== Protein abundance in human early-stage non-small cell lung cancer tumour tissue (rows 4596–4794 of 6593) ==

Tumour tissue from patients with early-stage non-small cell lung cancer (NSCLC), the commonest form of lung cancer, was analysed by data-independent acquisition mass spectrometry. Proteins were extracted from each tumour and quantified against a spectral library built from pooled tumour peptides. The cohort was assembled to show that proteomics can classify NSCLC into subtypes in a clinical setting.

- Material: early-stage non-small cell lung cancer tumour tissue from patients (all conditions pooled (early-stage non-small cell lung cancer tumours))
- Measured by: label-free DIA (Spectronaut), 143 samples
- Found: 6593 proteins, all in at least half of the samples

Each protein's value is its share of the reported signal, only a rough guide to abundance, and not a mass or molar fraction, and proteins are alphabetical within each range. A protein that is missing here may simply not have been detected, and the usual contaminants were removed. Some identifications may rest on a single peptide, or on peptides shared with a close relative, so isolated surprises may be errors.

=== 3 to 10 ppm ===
L-aminoadipate-semialdehyde dehydrogenase-phosphopantetheinyl transferase (AASDHPPT); Acyl-CoA dehydrogenase family member 11 (ACAD11); Actin, cytoplasmic 2 (ACTG1); N-acyl-aromatic-L-amino acid amidohydrolase (carboxylate-forming) (ACY3); Disintegrin and metalloproteinase domain-containing protein 17 (ADAM17); ATPase family gene 2 protein homolog A (AFG2A); Guanidino acid hydrolase, mitochondrial (AGMAT); 1-acyl-sn-glycerol-3-phosphate acyltransferase epsilon (AGPAT5); Allograft inflammatory factor 1 (AIF1); A-kinase anchor protein 13 (AKAP13).
A-kinase anchor protein 8 (AKAP8); A-kinase anchor protein 8-like (AKAP8L); Aldo-keto reductase family 1 member C1 (AKR1C1); Aldehyde dehydrogenase family 3 member B1 (ALDH3B1); Alkaline phosphatase, tissue-nonspecific isozyme (ALPL); DCC-interacting protein 13-beta (APPL2); ATPase family AAA domain-containing protein 2B (ATAD2B); Phospholipid-transporting ATPase IH (ATP11A); Breast cancer metastasis-suppressor 1-like protein (BRMS1L); Calcium homeostasis modulator protein 6 (CALHM6).
Soluble calcium-activated nucleotidase 1 (CANT1); CD180 antigen (CD180); Programmed cell death 1 ligand 1 (CD274); CD276 antigen (CD276); Centrin-2 (CETN2); Cilia- and flagella-associated protein 52 (CFAP52); Complement factor D (CFD); Serine/threonine-protein kinase Chk2 (CHEK2); Chromosome transmission fidelity protein 18 homolog (CHTF18); Chromatin target of PRMT1 protein (CHTOP).
Calcium-activated chloride channel regulator 2 (CLCA2); H(+)/Cl(-) exchange transporter 3 (CLCN3); Bis(monoacylglycero)phosphate synthase CLN5 (CLN5); Putative lipid scramblase CLPTM1 (CLPTM1); Citramalyl-CoA lyase, mitochondrial (CLYBL); CCR4-NOT transcription complex subunit 11 (CNOT11); Copine-2 (CPNE2); Carboxypeptidase Q (CPQ); Alpha-crystallin B chain (CRYAB); Chondroitin sulfate proteoglycan 4 (CSPG4).
CWF19-like protein 1 (CWF19L1); Coxsackievirus and adenovirus receptor (CXADR); Cytochrome P450 2S1 (CYP2S1); Probable ATP-dependent RNA helicase DDX52 (DDX52); Deoxyhypusine synthase (DHPS); DnaJ homolog subfamily B member 12 (DNAJB12); Dedicator of cytokinesis protein 1 (DOCK1); Protein EFR3 homolog A (EFR3A); Protein EVI2B (EVI2B); Exosome complex component 10 (EXOSC10).
Protein phosphatase EYA3 (EYA3); Coagulation factor XIII B chain (F13B); F-box/LRR-repeat protein 20 (FBXL20); Fermitin family homolog 1 (FERMT1); Formin-like protein 2 (FMNL2); Formin-binding protein 1-like (FNBP1L); Furin (FURIN); GRIP and coiled-coil domain-containing protein 1 (GCC1); Glutathione hydrolase 1 proenzyme (GGT1); Bifunctional UDP-N-acetylglucosamine 2-epimerase/N-acetylmannosamine kinase (GNE).
Guanine nucleotide-binding protein-like 3-like protein (GNL3L); G-protein coupled receptor family C group 5 member C (GPRC5C); GrpE protein homolog 2, mitochondrial (GRPEL2); Gasdermin-B (GSDMB); Putative GTP-binding protein 6 (GTPBP6); PTB domain-containing engulfment adapter protein 1 (GULP1); Granzyme B (GZMB); 3-hydroxyanthranilate 3,4-dioxygenase (HAAO); Hepatoma-derived growth factor-related protein 2 (HDGFL2); HLA class I histocompatibility antigen, alpha chain E (HLA-E).
Serine protease HTRA1 (HTRA1); Huntingtin (HTT); Interferon-induced transmembrane protein 3 (IFITM3); Immunoglobulin lambda variable 3-1 (IGLV3-1); Immunoglobulin lambda variable 3-16 (IGLV3-16); Integrator complex subunit 7 (INTS7); Integrator complex subunit 8 (INTS8); Interferon regulatory factor 2-binding protein 1 (IRF2BP1); Inositol-trisphosphate 3-kinase A (ITPKA); Lysine-specific histone demethylase 1A (KDM1A).
Dyslexia-associated protein KIAA0319-like protein (KIAA0319L); Krueppel-like factor 4 (KLF4); Laminin subunit alpha-2 (LAMA2); DNA ligase 3 (LIG3); LIM domain kinase 2 (LIMK2); Protein LLP homolog (LLPH); Leucine-rich repeat-containing protein 15 (LRRC15); E3 ubiquitin-protein ligase LRSAM1 (LRSAM1); Mitotic spindle assembly checkpoint protein MAD2A (MAD2L1); Melanoma-associated antigen 4 (MAGEA4).
MAP7 domain-containing protein 1 (MAP7D1); Mitogen-activated protein kinase 9 (MAPK9); Matrilin-2 (MATN2); tRNA (guanine-N(7)-)-methyltransferase (METTL1); Mitotic deacetylase-associated SANT domain protein (MIDEAS); Protein MIX23 (MIX23); Interstitial collagenase (MMP1); Motile sperm domain-containing protein 2 (MOSPD2); Mesothelin (MSLN); NADH-ubiquinone oxidoreductase chain 5 (MT-ND5).
Myotubularin-related protein 12 (MTMR12); Myelin expression factor 2 (MYEF2); Unconventional myosin-XVIIIa (MYO18A); N-acylneuraminate-9-phosphatase (NANP); E3 ubiquitin-protein ligase NEDD4 (NEDD4); Negative elongation factor E (NELFE); Nuclear factor of activated T-cells, cytoplasmic 2 (NFATC2); Nuclear receptor-binding protein (NRBP1); Iron-sulfur cluster transfer protein NUBPL (NUBPL); Nuclear ubiquitous casein and cyclin-dependent kinase substrate 1 (NUCKS1).
ADP-ribose pyrophosphatase, mitochondrial (NUDT9); FMR1-interacting protein NUFIP2 (NUFIP2); Nuclear valosin-containing protein-like (NVL); ADP-ribose glycohydrolase OARD1 (OARD1); Prolyl 3-hydroxylase OGFOD1 (OGFOD1); Olfactomedin-like protein 1 (OLFML1); Oxysterol-binding protein-related protein 2 (OSBPL2); Proteasomal ATPase-associated factor 1 (PAAF1); Palmdelphin (PALMD); PAX3- and PAX7-binding protein 1 (PAXBP1).
Peroxisomal membrane protein PEX14 (PEX14); Peroxisomal targeting signal 1 receptor (PEX5); Phosphatase and actin regulator 2 (PHACTR2); PRKCA-binding protein (PICK1); Phosphatidylinositol 4,5-bisphosphate 3-kinase catalytic subunit beta isoform (PIK3CB); Phosphoinositide 3-kinase regulatory subunit 4 (PIK3R4); Lysosomal phospholipase A and acyltransferase (PLA2G15); 1-phosphatidylinositol 4,5-bisphosphate phosphodiesterase delta-1 (PLCD1); proline rich coiled-coil 2B (PRRC2B); Prostate stem cell antigen (PSCA).
Phosphatidylglycerophosphatase and protein-tyrosine phosphatase 1 (PTPMT1); Periodic tryptophan protein 1 homolog (PWP1); Queuosine 5'-phosphate N-glycosylase/hydrolase (QNG1); Ras-related protein Rab-24 (RAB24); Ras-related protein Rab-43 (RAB43); Ras-related protein Rab-7b (RAB7B); RAB GTPase activating protein 1 like (RABGAP1L); RNA-binding protein 33 (RBM33); RCC1-like G exchanging factor-like protein (RCC1L); RAD50-interacting protein 1 (RINT1).
Regulator of MON1-CCZ1 complex (RMC1); Required for meiotic nuclear division protein 1 homolog (RMND1); E3 ubiquitin-protein transferase RMND5A (RMND5A); E3 ubiquitin-protein ligase RNF123 (RNF123); E3 ubiquitin-protein ligase BRE1A (RNF20); Specifically androgen-regulated gene protein (SARG); Selenoprotein S (SELENOS); Thioredoxin reductase-like selenoprotein T (SELENOT); Sideroflexin-4 (SFXN4); Src kinase-associated phosphoprotein 2 (SKAP2).
Solute carrier family 12 member 4 (SLC12A4); Solute carrier family 12 member 7 (SLC12A7); Solute carrier family 2, facilitated glucose transporter member 3 (SLC2A3); Proton-coupled zinc antiporter SLC30A1 (SLC30A1); Zinc transporter 6 (SLC30A6); Proton-coupled zinc antiporter SLC30A9, mitochondrial (SLC30A9); Solute carrier family 35 member F6 (SLC35F6); SAFB-like transcription modulator (SLTM); SNARE-associated protein Snapin (SNAPIN); Sulfiredoxin-1 (SRXN1).
Starch-binding domain-containing protein 1 (STBD1); Metalloreductase STEAP3 (STEAP3); Syntaxin-8 (STX8); Sulfite oxidase, mitochondrial (SUOX); E3 ubiquitin-protein ligase synoviolin (SYVN1); Protein TANC2 (TANC2); Serine/threonine-protein kinase TAO2 (TAOK2); TBC1 domain family member 13 (TBC1D13); TBC1 domain family member 17 (TBC1D17); Transcription elongation factor A protein-like 3 (TCEAL3).
Tyrosyl-DNA phosphodiesterase 2 (TDP2); Tudor and KH domain-containing protein (TDRKH); Tectonin beta-propeller repeat-containing protein 1 (TECPR1); Transcription elongation factor, mitochondrial (TEFM); Thymocyte nuclear protein 1 (THYN1); Tight junction protein ZO-3 (TJP3); Thymidine kinase 2, mitochondrial (TK2); Transmembrane protein 201 (TMEM201); Transmembrane protein 41A (TMEM41A); Mitochondrial import receptor subunit TOM34 (TOMM34).
Transformer-2 protein homolog beta (TRA2B); Trafficking protein particle complex subunit 9 (TRAPPC9); E3 ubiquitin-protein ligase TRIP12 (TRIP12); Testis-specific Y-encoded-like protein 5 (TSPYL5); Tetratricopeptide repeat protein 33 (TTC33); NEDD8-conjugating enzyme UBE2F (UBE2F); E3 ubiquitin-protein ligase UBR3 (UBR3); UDP-glucuronosyltransferase 1A6 (UGT1A6); Protein unc-119 homolog B (UNC119B); Ubiquitin carboxyl-terminal hydrolase 19 (USP19).
Ubiquitin carboxyl-terminal hydrolase 25 (USP25); Vesicle-associated membrane protein 4 (VAMP4); Vesicle-associated membrane protein 5 (VAMP5); Vacuolar protein sorting-associated protein 53 homolog (VPS53); WD repeat and HMG-box DNA-binding protein 1 (WDHD1); WD repeat-containing protein 81 (WDR81); Protein wntless homolog (WLS); Zinc finger C3HC-type protein 1 (ZC3HC1); Zinc fingers and homeoboxes protein 2 (ZHX2).